Procollagen-lysine,2-oxoglutarate 5-dioxygenase 2 (Plod2) in Rattus norvegicus

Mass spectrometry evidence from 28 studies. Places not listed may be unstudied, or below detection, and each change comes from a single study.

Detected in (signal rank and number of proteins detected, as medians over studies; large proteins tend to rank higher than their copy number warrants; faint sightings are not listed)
  cardiac fibroblasts | #72 of 2800 (1 study)
  bone marrow mesenchymal stromal cells | #150 of 7300 (1 study)
  cardiomyocyte-neuron co-culture | #87 of 2500 (1 study)
  RCS cells | #240 of 3400 (1 study)
  astrocytes | #200 of 2200 (2 studies, 68 to 340)
  ovary | #230 of 2400 (1 study)
  periodontal ligament | #74 of 190 (1 study)
  cardiomyocytes | #490 of 3500 (4 studies, 230 to 1300)
  R28 cells | #560 of 4200 (1 study)
  Sertoli cells | #870 of 4400 (1 study)
  cochlea | #690 of 2000 (1 study)
  C6 cells | #560 of 1300 (1 study)
  heart primordium | #1300 of 7200 (1 study)
  primitive heart tube | #1300 of 7100 (1 study)
  atrial cardiomyocytes | #1100 of 4400 (1 study)
  heart ventricle | #1100 of 2100 (1 study)
  PC12 cells | #1900 of 3600 (1 study)
  neurointermediate lobe of pituitary | #3100 of 7800 (1 study)
  cultured neuronal cells | #3100 of 6300 (1 study)
  glomerulus | #3500 of 6200 (1 study)

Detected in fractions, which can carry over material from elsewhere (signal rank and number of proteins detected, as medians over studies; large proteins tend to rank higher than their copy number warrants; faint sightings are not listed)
  cardiomyocytes, membranes and myofilaments | #64 of 1500 (1 study)
  L6 myoblasts, membranes | #420 of 6200 (1 study)
  C6 cells, culture medium | #170 of 630 (1 study)

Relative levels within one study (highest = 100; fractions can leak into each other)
  tumor cell spheroids 100, microvascular fragment spheroids 49, angiotumoroids 28

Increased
  primary liver sinusoidal endothelial cells from male Sprague Dawley rats, cultured on collagen; dexamethasone vs untreated, both at 24 h: 1.3-fold (n=3)
  neonatal rat ventricular myocytes in culture; Tbx18 transduction vs GFP transduction: 2.1-fold (n=5)

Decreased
  angiotumoroids of primary rat breast tumor cells co-cultured with adipose-derived microvascular fragments in low-attachment culture vs spheroids of primary rat breast tumor cells grown in low-attachment culture; angiotumoroid (tumor cells plus microvascular fragments) vs tumor cell spheroid: 3.3-fold (n=4)
  membrane-enriched fraction of rat L6 myoblast cell line differentiated into myotubes; 3 days of differentiation vs undifferentiated myoblasts: 1.8-fold (n=3)
  membrane-enriched fraction of rat L6 myoblast cell line differentiated into myotubes; 7-day myotubes vs undifferentiated myoblasts: 2.4-fold (n=3)

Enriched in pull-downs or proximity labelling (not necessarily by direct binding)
  anti-AKAP2 immunoprecipitations from primary rat cardiac fibroblasts; AKAP2 immunoprecipitation vs control IgG: 23-fold (n=3)

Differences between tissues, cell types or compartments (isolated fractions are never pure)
  Rattus norvegicus; C6 glioma cells vs astrocytes: 16-fold lower (n=11)
  Rattus norvegicus; cardiac fibroblasts vs cardiomyocytes: 2.8-fold higher (n=3)